**UBR1 – E3 ubiquitin-protein ligase, Gallus gallus**

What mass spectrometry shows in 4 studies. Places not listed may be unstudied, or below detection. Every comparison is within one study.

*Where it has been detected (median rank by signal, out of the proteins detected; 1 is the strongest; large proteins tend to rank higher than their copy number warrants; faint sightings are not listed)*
midbrain  #2000 of 5800 (1 study)
DT40 cells  #2600 of 6100 (1 study)
bursa of Fabricius (Gallus gallus with Reticuloendotheliosis virus)  #2800 of 5600 (1 study)
brain  #3400 of 6300 (1 study)